Plasmodium falciparum PF3D7_0815400 – ATP synthase-associated protein, putative

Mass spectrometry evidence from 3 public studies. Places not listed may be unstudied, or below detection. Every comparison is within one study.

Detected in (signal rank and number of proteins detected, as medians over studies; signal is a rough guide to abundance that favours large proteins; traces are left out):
gametocytes [rank 740 of 4300 (1 study)]
stage V gametocytes [rank 740 of 2300 (1 study)]
cultured cells [rank 1300 of 3800 (2 studies, 960 to 1700)]

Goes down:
GD1 knockout vs wild type, day 5, in Plasmodium falciparum gametocytes in cultured human red blood cells: 1.7× (n=5)